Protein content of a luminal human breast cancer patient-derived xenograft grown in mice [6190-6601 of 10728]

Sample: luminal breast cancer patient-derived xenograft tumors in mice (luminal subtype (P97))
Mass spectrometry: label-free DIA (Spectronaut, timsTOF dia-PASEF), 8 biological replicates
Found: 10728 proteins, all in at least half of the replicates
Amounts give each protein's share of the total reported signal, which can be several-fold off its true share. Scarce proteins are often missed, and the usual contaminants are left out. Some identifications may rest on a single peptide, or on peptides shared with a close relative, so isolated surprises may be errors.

MED13L [Q71F56] from Homo sapiens: 9.3 ppm; GAB1 [Q13480] from Homo sapiens: 9.3 ppm; Enoph1 [Q8BGB7] from Mus musculus: 9.3 ppm; ZDHHC20 [Q5W0Z9] from Homo sapiens: 9.3 ppm; DPM3 [Q9P2X0] from Homo sapiens: 9.3 ppm; SIRT1 [Q96EB6] from Homo sapiens: 9.2 ppm; C1orf226 [A1L170] from Homo sapiens: 9.2 ppm; KDM3A [Q9Y4C1] from Homo sapiens: 9.2 ppm; SMARCA1 [P28370] from Homo sapiens: 9.2 ppm; ARID1B [Q8NFD5] from Homo sapiens: 9.2 ppm; Upf1 [Q9EPU0] from Mus musculus: 9.2 ppm; Ikbip [Q9DBZ1] from Mus musculus: 9.2 ppm; NR3C1 [P04150] from Homo sapiens: 9.2 ppm; BSDC1 [Q9NW68] from Homo sapiens: 9.2 ppm; ZCRB1 [Q8TBF4] from Homo sapiens: 9.2 ppm; FOXJ3 [Q9UPW0] from Homo sapiens: 9.2 ppm; Akr7a2 [Q8CG76] from Mus musculus: 9.2 ppm; Apip [Q9WVQ5] from Mus musculus: 9.2 ppm; DNMT3A [Q9Y6K1] from Homo sapiens: 9.2 ppm; GDAP1 [Q8TB36] from Homo sapiens: 9.2 ppm; ANKRD16 [Q6P6B7] from Homo sapiens: 9.2 ppm; Psmf1 [Q8BHL8] from Mus musculus: 9.2 ppm; UNG [P13051] from Homo sapiens: 9.2 ppm; NDUFB11 [Q9NX14] from Homo sapiens: 9.2 ppm; Mri1 [Q9CQT1] from Mus musculus: 9.2 ppm; CBX4 [O00257] from Homo sapiens: 9.2 ppm; MEAF6 [Q9HAF1] from Homo sapiens: 9.2 ppm; Hprt1 [P00493] from Mus musculus: 9.2 ppm.
CD81 [P60033] from Homo sapiens: 9.2 ppm; RIOK1 [Q9BRS2] from Homo sapiens: 9.2 ppm; SENP8 [Q96LD8] from Homo sapiens: 9.2 ppm; SNAP47 [Q5SQN1] from Homo sapiens: 9.2 ppm; MIER1 [Q8N108] from Homo sapiens: 9.2 ppm; MPHOSPH6 [Q99547] from Homo sapiens: 9.2 ppm; SLC7A1 [P30825] from Homo sapiens: 9.2 ppm; CMC2 [Q9NRP2] from Homo sapiens: 9.2 ppm; DIS3L [Q8TF46] from Homo sapiens: 9.1 ppm; Mmp12 [P34960] from Mus musculus: 9.1 ppm; PSTPIP2 [Q9H939] from Homo sapiens: 9.1 ppm; Gmps [Q3THK7] from Mus musculus: 9.1 ppm; TIMM17B [O60830] from Homo sapiens: 9.1 ppm; IFT56 [A0AVF1] from Homo sapiens: 9.1 ppm; POLA2 [Q14181] from Homo sapiens: 9.1 ppm; CLSTN1 [O94985] from Homo sapiens: 9.1 ppm; SETDB1 [Q15047] from Homo sapiens: 9.1 ppm; PAPSS2 [O95340] from Homo sapiens: 9.1 ppm; PKP1 [Q13835] from Homo sapiens: 9.1 ppm; Smpd4 [Q6ZPR5] from Mus musculus: 9.1 ppm; BDH1 [Q02338] from Homo sapiens: 9.1 ppm; Gemin2 [Q9CQQ4] from Mus musculus: 9.1 ppm; Eps15l1 [Q60902] from Mus musculus: 9.1 ppm; CASZ1 [Q86V15] from Homo sapiens: 9.1 ppm; NDUFV3 [P56181] from Homo sapiens: 9.1 ppm; Aldh1a1 [P24549] from Mus musculus: 9.1 ppm; CHKB [Q9Y259] from Homo sapiens: 9.1 ppm; COQ10B [Q9H8M1] from Homo sapiens: 9.1 ppm.
SLC30A7 [Q8NEW0] from Homo sapiens: 9.1 ppm; CXXC1 [Q9P0U4] from Homo sapiens: 9.1 ppm; CNOT8 [Q9UFF9] from Homo sapiens: 9.1 ppm; Nceh1 [Q8BLF1] from Mus musculus: 9.1 ppm; TYW1 [Q9NV66] from Homo sapiens: 9.1 ppm; SYNE2 [Q8WXH0] from Homo sapiens: 9.1 ppm; TAPT1 [Q6NXT6] from Homo sapiens: 9.1 ppm; LYSMD2 [Q8IV50] from Homo sapiens: 9.1 ppm; SDC1 [P18827] from Homo sapiens: 9.1 ppm; IRX1 [P78414] from Homo sapiens: 9 ppm; INTS8 [Q75QN2] from Homo sapiens: 9 ppm; IFRD2 [Q12894] from Homo sapiens: 9 ppm; RFK [Q969G6] from Homo sapiens: 9 ppm; C11orf52 [Q96A22] from Homo sapiens: 9 ppm; PRIM1 [P49642] from Homo sapiens: 9 ppm; ADPRH [P54922] from Homo sapiens: 9 ppm; POLG [P54098] from Homo sapiens: 9 ppm; SERPINB5 [P36952] from Homo sapiens: 9 ppm; ZNF579 [Q8NAF0] from Homo sapiens: 9 ppm; VPS37B [Q9H9H4] from Homo sapiens: 9 ppm; KIAA1143 [Q96AT1] from Homo sapiens: 9 ppm; ELL [P55199] from Homo sapiens: 9 ppm; TTC5 [Q8N0Z6] from Homo sapiens: 9 ppm; MICALL2 [Q8IY33] from Homo sapiens: 9 ppm; TOMM20 [Q15388] from Homo sapiens: 8.9 ppm; ADAMTS15 [Q8TE58] from Homo sapiens: 8.9 ppm; BCAS3 [Q9H6U6] from Homo sapiens: 8.9 ppm; Ndufc2 [Q9CQ54] from Mus musculus: 8.9 ppm.
Adap2 [Q8R2V5] from Mus musculus: 8.9 ppm; Plin4 [O88492] from Mus musculus: 8.9 ppm; Celsr3 [Q91ZI0] from Mus musculus: 8.9 ppm; Rps21 [Q9CQR2] from Mus musculus: 8.9 ppm; ISG20L2 [Q9H9L3] from Homo sapiens: 8.9 ppm; Vma22 [Q8VE99] from Mus musculus: 8.9 ppm; USP3 [Q9Y6I4] from Homo sapiens: 8.9 ppm; Srsf9 [Q9D0B0] from Mus musculus: 8.9 ppm; Ranbp3 [Q9CT10] from Mus musculus: 8.9 ppm; POMK [Q9H5K3] from Homo sapiens: 8.9 ppm; Cpt2 [P52825] from Mus musculus: 8.9 ppm; LBR [Q14739] from Homo sapiens: 8.9 ppm; PALM2AKAP2 [Q9Y2D5] from Homo sapiens: 8.9 ppm; Znf622 [Q91VY9] from Mus musculus: 8.9 ppm; TIMP2 [P16035] from Homo sapiens: 8.9 ppm; AURKAIP1 [Q9NWT8] from Homo sapiens: 8.9 ppm; HMG20B [Q9P0W2] from Homo sapiens: 8.9 ppm; WDR45B [Q5MNZ6] from Homo sapiens: 8.9 ppm; Chil4 [Q91Z98] from Mus musculus: 8.9 ppm; Tmem43 [Q9DBS1] from Mus musculus: 8.9 ppm; Nudt5 [Q9JKX6] from Mus musculus: 8.9 ppm; Dnajb4 [Q9D832] from Mus musculus: 8.9 ppm; Sparcl1 [P70663] from Mus musculus: 8.9 ppm; CILP [O75339] from Homo sapiens: 8.9 ppm; COIL [P38432] from Homo sapiens: 8.9 ppm; EMSY [Q7Z589] from Homo sapiens: 8.9 ppm; TMEM177 [Q53S58] from Homo sapiens: 8.9 ppm; Dglucy [Q8BH86] from Mus musculus: 8.9 ppm.
KIF1B [O60333] from Homo sapiens: 8.9 ppm; Mcf2l [Q64096] from Mus musculus: 8.9 ppm; MPHOSPH8 [Q99549] from Homo sapiens: 8.9 ppm; Eif5 [P59325] from Mus musculus: 8.9 ppm; MTG2 [Q9H4K7] from Homo sapiens: 8.9 ppm; Lrrc59 [Q922Q8] from Mus musculus: 8.9 ppm; NRBF2 [Q96F24] from Homo sapiens: 8.9 ppm; DPP9 [Q86TI2] from Homo sapiens: 8.9 ppm; CHAC2 [Q8WUX2] from Homo sapiens: 8.9 ppm; Park7 [Q99LX0] from Mus musculus: 8.9 ppm; MTMR3 [Q13615] from Homo sapiens: 8.9 ppm; Farp1 [F8VPU2] from Mus musculus: 8.9 ppm; MYO1F [O00160] from Homo sapiens: 8.9 ppm; WIPF2 [Q8TF74] from Homo sapiens: 8.9 ppm; Tsnax [Q9QZE7] from Mus musculus: 8.9 ppm; Adss2 [P46664] from Mus musculus: 8.9 ppm; MSMO1 [Q15800] from Homo sapiens: 8.9 ppm; RIMOC1 [A6NDU8] from Homo sapiens: 8.8 ppm; BET1L [Q9NYM9] from Homo sapiens: 8.8 ppm; Psmb2 [Q9R1P3] from Mus musculus: 8.8 ppm; Acsf2 [Q8VCW8] from Mus musculus: 8.8 ppm; TAF3 [Q5VWG9] from Homo sapiens: 8.8 ppm; AP4B1 [Q9Y6B7] from Homo sapiens: 8.8 ppm; TFAP2A [P05549] from Homo sapiens: 8.8 ppm; NSMCE4A [Q9NXX6] from Homo sapiens: 8.8 ppm; Commd3 [Q63829] from Mus musculus: 8.8 ppm; HECTD3 [Q5T447] from Homo sapiens: 8.8 ppm; Pum1 [Q80U78] from Mus musculus: 8.8 ppm.
TRAFD1 [O14545] from Homo sapiens: 8.8 ppm; RBIS [Q8N0T1] from Homo sapiens: 8.8 ppm; ATG9A [Q7Z3C6] from Homo sapiens: 8.8 ppm; Uncharacterized protein C19orf47 homolog (Q8R3Y5) from Mus musculus: 8.8 ppm; MRPL2 [Q5T653] from Homo sapiens: 8.8 ppm; KANK4 [Q5T7N3] from Homo sapiens: 8.8 ppm; ALG9 [Q9H6U8] from Homo sapiens: 8.8 ppm; PACS2 [Q86VP3] from Homo sapiens: 8.8 ppm; PECR [Q9BY49] from Homo sapiens: 8.8 ppm; MTMR6 [Q9Y217] from Homo sapiens: 8.8 ppm; YIPF4 [Q9BSR8] from Homo sapiens: 8.8 ppm; Fcho2 [Q3UQN2] from Mus musculus: 8.8 ppm; SPNS1 [Q9H2V7] from Homo sapiens: 8.8 ppm; POGK [Q9P215] from Homo sapiens: 8.8 ppm; KLF4 [O43474] from Homo sapiens: 8.8 ppm; Arhgef2 [Q60875] from Mus musculus: 8.8 ppm; TARBP1 [Q13395] from Homo sapiens: 8.8 ppm; SEC11C [Q9BY50] from Homo sapiens: 8.7 ppm; IGFBP7 [Q16270] from Homo sapiens: 8.7 ppm; BIRC5 [O15392] from Homo sapiens: 8.7 ppm; Khdrbs1 [Q60749] from Mus musculus: 8.7 ppm; Sult1a1 [P52840] from Mus musculus: 8.7 ppm; CARD14 [Q9BXL6] from Homo sapiens: 8.7 ppm; Alkbh5 [Q3TSG4] from Mus musculus: 8.7 ppm; Paox [Q8C0L6] from Mus musculus: 8.7 ppm; Dld [O08749] from Mus musculus: 8.7 ppm; Akap12 [Q9WTQ5] from Mus musculus: 8.7 ppm; PLEKHS1 [Q5SXH7] from Homo sapiens: 8.7 ppm.
FTO [Q9C0B1] from Homo sapiens: 8.7 ppm; TRAPPC12 [Q8WVT3] from Homo sapiens: 8.7 ppm; CWC22 [Q9HCG8] from Homo sapiens: 8.7 ppm; SLC25A21 [Q9BQT8] from Homo sapiens: 8.7 ppm; GTPBP6 [O43824] from Homo sapiens: 8.7 ppm; MPZL1 [O95297] from Homo sapiens: 8.7 ppm; JPH1 [Q9HDC5] from Homo sapiens: 8.7 ppm; Irak4 [Q8R4K2] from Mus musculus: 8.7 ppm; INTS2 [Q9H0H0] from Homo sapiens: 8.7 ppm; DXO [O77932] from Homo sapiens: 8.7 ppm; LRRC8E [Q6NSJ5] from Homo sapiens: 8.7 ppm; IRS1 [P35568] from Homo sapiens: 8.7 ppm; DAB2IP [Q5VWQ8] from Homo sapiens: 8.7 ppm; ELMO2 [Q96JJ3] from Homo sapiens: 8.7 ppm; THG1L [Q9NWX6] from Homo sapiens: 8.7 ppm; MTMR9 [Q96QG7] from Homo sapiens: 8.7 ppm; NEDD4 [P46934] from Homo sapiens: 8.7 ppm; Phkb [Q7TSH2] from Mus musculus: 8.7 ppm; ACBD6 [Q9BR61] from Homo sapiens: 8.7 ppm; Top1 [Q04750] from Mus musculus: 8.7 ppm; ZNF629 [Q9UEG4] from Homo sapiens: 8.7 ppm; PLEKHA7 [Q6IQ23] from Homo sapiens: 8.7 ppm; Ces2c [Q91WG0] from Mus musculus: 8.7 ppm; GSTT2B [P0CG30] from Homo sapiens: 8.7 ppm; NPDC1 [Q9NQX5] from Homo sapiens: 8.7 ppm; CRELD2 [Q6UXH1] from Homo sapiens: 8.7 ppm; TVP23B [Q9NYZ1] from Homo sapiens: 8.6 ppm; Farsb [Q9WUA2] from Mus musculus: 8.6 ppm.
MAFG [O15525] from Homo sapiens: 8.6 ppm; Plcg1 [Q62077] from Mus musculus: 8.6 ppm; CITED4 [Q96RK1] from Homo sapiens: 8.6 ppm; PHACTR4 [Q8IZ21] from Homo sapiens: 8.6 ppm; TAF7 [Q15545] from Homo sapiens: 8.6 ppm; Inpp1 [P49442] from Mus musculus: 8.6 ppm; Arhgap39 [P59281] from Mus musculus: 8.6 ppm; HAUS4 [Q9H6D7] from Homo sapiens: 8.6 ppm; VPS72 [Q15906] from Homo sapiens: 8.6 ppm; Hspa1l [P16627] from Mus musculus: 8.6 ppm; Aldh1l1 [Q8R0Y6] from Mus musculus: 8.6 ppm; NPRL3 [Q12980] from Homo sapiens: 8.6 ppm; TRIM27 [P14373] from Homo sapiens: 8.6 ppm; THBS3 [P49746] from Homo sapiens: 8.6 ppm; Caprin1 [Q60865] from Mus musculus: 8.6 ppm; UBE2S [Q16763] from Homo sapiens: 8.6 ppm; RALGPS2 [Q86X27] from Homo sapiens: 8.6 ppm; SMYD2 [Q9NRG4] from Homo sapiens: 8.6 ppm; Fgf1 [P61148] from Mus musculus: 8.5 ppm; P3h4 [Q8K2B0] from Mus musculus: 8.5 ppm; WDR6 [Q9NNW5] from Homo sapiens: 8.5 ppm; Ndufb3 [Q9CQZ6] from Mus musculus: 8.5 ppm; FUT8 [Q9BYC5] from Homo sapiens: 8.5 ppm; Oasl2 [Q9Z2F2] from Mus musculus: 8.5 ppm; Saa4 [P31532] from Mus musculus: 8.5 ppm; FPGT [O14772] from Homo sapiens: 8.5 ppm; Vps36 [Q91XD6] from Mus musculus: 8.5 ppm; NEB [P20929] from Homo sapiens: 8.5 ppm.
SRCIN1 [Q9C0H9] from Homo sapiens: 8.5 ppm; ANKRD50 [Q9ULJ7] from Homo sapiens: 8.5 ppm; HGSNAT [Q68CP4] from Homo sapiens: 8.5 ppm; FN1 [P02751] from Homo sapiens: 8.5 ppm; TOMM7 [Q9P0U1] from Homo sapiens: 8.5 ppm; STXBP5 [Q5T5C0] from Homo sapiens: 8.5 ppm; Pmm2 [Q9Z2M7] from Mus musculus: 8.5 ppm; Ces1d [Q8VCT4] from Mus musculus: 8.5 ppm; GPC4 [O75487] from Homo sapiens: 8.5 ppm; SAP30 [O75446] from Homo sapiens: 8.5 ppm; Rbsn [Q80Y56] from Mus musculus: 8.5 ppm; NHSL1 [Q5SYE7] from Homo sapiens: 8.5 ppm; BRWD1 [Q9NSI6] from Homo sapiens: 8.5 ppm; VPS37C [A5D8V6] from Homo sapiens: 8.5 ppm; Serpina10 [Q8R121] from Mus musculus: 8.5 ppm; DUS3L [Q96G46] from Homo sapiens: 8.5 ppm; FAM3C [Q92520] from Homo sapiens: 8.5 ppm; ANKRD49 [Q8WVL7] from Homo sapiens: 8.5 ppm; Hmgn5 [Q9JL35] from Mus musculus: 8.5 ppm; ITPR2 [Q14571] from Homo sapiens: 8.5 ppm; MOSPD2 [Q8NHP6] from Homo sapiens: 8.5 ppm; RIOK3 [O14730] from Homo sapiens: 8.4 ppm; RUSF1 [Q96GQ5] from Homo sapiens: 8.4 ppm; ADCY6 [O43306] from Homo sapiens: 8.4 ppm; OARD1 [Q9Y530] from Homo sapiens: 8.4 ppm; NDUFAF5 [Q5TEU4] from Homo sapiens: 8.4 ppm; Mogs [Q80UM7] from Mus musculus: 8.4 ppm; C2orf69 [Q8N8R5] from Homo sapiens: 8.4 ppm.
JMJD6 [Q6NYC1] from Homo sapiens: 8.4 ppm; Pccb [Q99MN9] from Mus musculus: 8.4 ppm; MAD2L1 [Q13257] from Homo sapiens: 8.4 ppm; Rela [Q04207] from Mus musculus: 8.4 ppm; Pf4 [Q9Z126] from Mus musculus: 8.4 ppm; CUSTOS [Q96C57] from Homo sapiens: 8.4 ppm; Gclm [O09172] from Mus musculus: 8.4 ppm; MADD [Q8WXG6] from Homo sapiens: 8.4 ppm; Vapa [Q9WV55] from Mus musculus: 8.4 ppm; GRAMD2B [Q96HH9] from Homo sapiens: 8.4 ppm; Ndufv2 [Q9D6J6] from Mus musculus: 8.4 ppm; GNB4 [Q9HAV0] from Homo sapiens: 8.4 ppm; LRRC26 [Q2I0M4] from Homo sapiens: 8.4 ppm; GMPR [P36959] from Homo sapiens: 8.4 ppm; KRTCAP2 [Q8N6L1] from Homo sapiens: 8.4 ppm; CDK2AP1 [O14519] from Homo sapiens: 8.4 ppm; Ywhaq [P68254] from Mus musculus: 8.3 ppm; ZFP57 [Q9NU63] from Homo sapiens: 8.3 ppm; SDF2 [Q99470] from Homo sapiens: 8.3 ppm; Irgm1 [Q60766] from Mus musculus: 8.3 ppm; Hbs1l [Q69ZS7] from Mus musculus: 8.3 ppm; BCAR1 [P56945] from Homo sapiens: 8.3 ppm; Tjp2 [Q9Z0U1] from Mus musculus: 8.3 ppm; Lyn [P25911] from Mus musculus: 8.3 ppm; Nup50 [Q9JIH2] from Mus musculus: 8.3 ppm; C1GALT1 [Q9NS00] from Homo sapiens: 8.3 ppm; ERCC4 [Q92889] from Homo sapiens: 8.3 ppm; C9orf78 [Q9NZ63] from Homo sapiens: 8.3 ppm.
Parp9 [Q8CAS9] from Mus musculus: 8.3 ppm; Stat2 [Q9WVL2] from Mus musculus: 8.3 ppm; Cox5b [P19536] from Mus musculus: 8.3 ppm; Tgfb2 [P27090] from Mus musculus: 8.3 ppm; NUSAP1 [Q9BXS6] from Homo sapiens: 8.3 ppm; BICRAL [Q6AI39] from Homo sapiens: 8.3 ppm; ADAT3 [Q96EY9] from Homo sapiens: 8.3 ppm; PXMP2 [Q9NR77] from Homo sapiens: 8.3 ppm; SMIM1 [B2RUZ4] from Homo sapiens: 8.3 ppm; NHLRC3 [Q5JS37] from Homo sapiens: 8.3 ppm; PAFAH2 [Q99487] from Homo sapiens: 8.3 ppm; ZMYND11 [Q15326] from Homo sapiens: 8.2 ppm; RIPK3 [Q9Y572] from Homo sapiens: 8.2 ppm; GNA12 [Q03113] from Homo sapiens: 8.2 ppm; SAPCD2 [Q86UD0] from Homo sapiens: 8.2 ppm; Rpl4 [Q9D8E6] from Mus musculus: 8.2 ppm; TNRC18 [O15417] from Homo sapiens: 8.2 ppm; STX18 [Q9P2W9] from Homo sapiens: 8.2 ppm; DAPK2 [Q9UIK4] from Homo sapiens: 8.2 ppm; FBLN2 [P98095] from Homo sapiens: 8.2 ppm; Apbb1ip [Q8R5A3] from Mus musculus: 8.2 ppm; ERBB2 [P04626] from Homo sapiens: 8.2 ppm; IQCA1 [Q86XH1] from Homo sapiens: 8.2 ppm; Nckap1l [Q8K1X4] from Mus musculus: 8.2 ppm; TTC17 [Q96AE7] from Homo sapiens: 8.2 ppm; RCAN1 [P53805] from Homo sapiens: 8.2 ppm; S100a1 [P56565] from Mus musculus: 8.2 ppm; Cops4 [O88544] from Mus musculus: 8.2 ppm.
ITGB4 [P16144] from Homo sapiens: 8.2 ppm; Arl6ip5 [Q8R5J9] from Mus musculus: 8.2 ppm; SPIRE1 [Q08AE8] from Homo sapiens: 8.2 ppm; Abhd14b [Q8VCR7] from Mus musculus: 8.2 ppm; CCNL2 [Q96S94] from Homo sapiens: 8.2 ppm; CD58 [P19256] from Homo sapiens: 8.2 ppm; AKR1C2 [P52895] from Homo sapiens: 8.2 ppm; MTRF1L [Q9UGC7] from Homo sapiens: 8.2 ppm; RALGAPA2 [Q2PPJ7] from Homo sapiens: 8.2 ppm; Eif2ak2 [Q03963] from Mus musculus: 8.2 ppm; Rps2 [P25444] from Mus musculus: 8.2 ppm; Tbc1d15 [Q9CXF4] from Mus musculus: 8.2 ppm; Mansc1 [Q9CR33] from Mus musculus: 8.2 ppm; SULT1A2 [P50226] from Homo sapiens: 8.2 ppm; PAN3 [Q58A45] from Homo sapiens: 8.2 ppm; DNAJC8 [O75937] from Homo sapiens: 8.2 ppm; FABP5 [Q01469] from Homo sapiens: 8.2 ppm; Tor3a [Q9ER38] from Mus musculus: 8.2 ppm; MRPL57 [Q9BQC6] from Homo sapiens: 8.2 ppm; CHAF1A [Q13111] from Homo sapiens: 8.2 ppm; POLR3C [Q9BUI4] from Homo sapiens: 8.2 ppm; Fam83h [Q148V8] from Mus musculus: 8.2 ppm; Ppm1g [Q61074] from Mus musculus: 8.2 ppm; MRPS18C [Q9Y3D5] from Homo sapiens: 8.2 ppm; NMRK1 [Q9NWW6] from Homo sapiens: 8.2 ppm; Gstt3 [Q99L20] from Mus musculus: 8.2 ppm; Rbm14 [Q8C2Q3] from Mus musculus: 8.2 ppm; SP3 [Q02447] from Homo sapiens: 8.1 ppm.
Ccdc124 [Q9D8X2] from Mus musculus: 8.1 ppm; RAPGEF2 [Q9Y4G8] from Homo sapiens: 8.1 ppm; SLC39A6 [Q13433] from Homo sapiens: 8.1 ppm; Prps2 [Q9CS42] from Mus musculus: 8.1 ppm; NUB1 [Q9Y5A7] from Homo sapiens: 8.1 ppm; RtcA [Q9D7H3] from Mus musculus: 8.1 ppm; TMEM123 [Q8N131] from Homo sapiens: 8.1 ppm; CLEC16A [Q2KHT3] from Homo sapiens: 8.1 ppm; Apool [Q78IK4] from Mus musculus: 8.1 ppm; DMD [P11532] from Homo sapiens: 8.1 ppm; SULF1 [Q8IWU6] from Homo sapiens: 8.1 ppm; Capns1 [O88456] from Mus musculus: 8.1 ppm; HERC2 [O95714] from Homo sapiens: 8.1 ppm; Sf3a1 [Q8K4Z5] from Mus musculus: 8.1 ppm; KIFAP3 [Q92845] from Homo sapiens: 8.1 ppm; SLC16A1 [P53985] from Homo sapiens: 8.1 ppm; ATP7A [Q04656] from Homo sapiens: 8.1 ppm; FAM210A [Q96ND0] from Homo sapiens: 8.1 ppm; LRRIQ3 [A6PVS8] from Homo sapiens: 8.1 ppm; PDZD11 [Q5EBL8] from Homo sapiens: 8.1 ppm; MAP3K2 [Q9Y2U5] from Homo sapiens: 8.1 ppm; Acot2 [Q9QYR9] from Mus musculus: 8.1 ppm; Ckap5 [A2AGT5] from Mus musculus: 8.1 ppm; Ndufa9 [Q9DC69] from Mus musculus: 8.1 ppm; RRN3 [Q9NYV6] from Homo sapiens: 8.1 ppm; BACH1 [O14867] from Homo sapiens: 8.1 ppm; MSRB2 [Q9Y3D2] from Homo sapiens: 8.1 ppm; MAP4K2 [Q12851] from Homo sapiens: 8.1 ppm.
GTPBP3 [Q969Y2] from Homo sapiens: 8.1 ppm; Hibch [Q8QZS1] from Mus musculus: 8.1 ppm; TSC22D4 [Q9Y3Q8] from Homo sapiens: 8.1 ppm; GTF2H1 [P32780] from Homo sapiens: 8.1 ppm; ELF3 [P78545] from Homo sapiens: 8.1 ppm; PAN2 [Q504Q3] from Homo sapiens: 8 ppm; ACTMAP [Q5BKX5] from Homo sapiens: 8 ppm; TAMM41 [Q96BW9] from Homo sapiens: 8 ppm; RCC1L [Q96I51] from Homo sapiens: 8 ppm; MED21 [Q13503] from Homo sapiens: 8 ppm; EEIG1 [Q5T9C2] from Homo sapiens: 8 ppm; ZFP36L2 [P47974] from Homo sapiens: 8 ppm; PCNT [O95613] from Homo sapiens: 8 ppm; Synj1 [Q8CHC4] from Mus musculus: 8 ppm; NDC80 [O14777] from Homo sapiens: 8 ppm; Bcat1 [P24288] from Mus musculus: 8 ppm; MID1IP1 [Q9NPA3] from Homo sapiens: 8 ppm; Aldh1l2 [Q8K009] from Mus musculus: 8 ppm; Nexn [Q7TPW1] from Mus musculus: 8 ppm; Hs1bp3 [Q3TC93] from Mus musculus: 8 ppm; CENPC [Q03188] from Homo sapiens: 8 ppm; Thop1 [Q8C1A5] from Mus musculus: 8 ppm; BPTF [Q12830] from Homo sapiens: 8 ppm; ENPP5 [Q9UJA9] from Homo sapiens: 8 ppm; PTGR3 [Q8N4Q0] from Homo sapiens: 8 ppm; REPIN1 [Q9BWE0] from Homo sapiens: 8 ppm; TBC1D10B [Q4KMP7] from Homo sapiens: 8 ppm; Akr1b7 [P21300] from Mus musculus: 8 ppm.
Tmed10 [Q9D1D4] from Mus musculus: 8 ppm; Psmb5 [O55234] from Mus musculus: 8 ppm; Tgtp2/Tgtp1 [Q3T9E4] from Mus musculus: 8 ppm; Bend3 [Q6PAL0] from Mus musculus: 8 ppm; ATR [Q13535] from Homo sapiens: 8 ppm; Ak5 [Q920P5] from Mus musculus: 8 ppm; ZC3H18 [Q86VM9] from Homo sapiens: 8 ppm; Qdpr [Q8BVI4] from Mus musculus: 8 ppm; Gmip [Q6PGG2] from Mus musculus: 8 ppm; CARNMT1 [Q8N4J0] from Homo sapiens: 8 ppm; LRIF1 [Q5T3J3] from Homo sapiens: 7.9 ppm; FBXL19 [Q6PCT2] from Homo sapiens: 7.9 ppm; Cryzl1 [Q921W4] from Mus musculus: 7.9 ppm; Hip1 [Q8VD75] from Mus musculus: 7.9 ppm; NAV1 [Q8NEY1] from Homo sapiens: 7.9 ppm; FRS2 [Q8WU20] from Homo sapiens: 7.9 ppm; TMEM245 [Q9H330] from Homo sapiens: 7.9 ppm; GSKIP [Q9P0R6] from Homo sapiens: 7.9 ppm; DDX55 [Q8NHQ9] from Homo sapiens: 7.9 ppm; CSPG4 [Q6UVK1] from Homo sapiens: 7.9 ppm.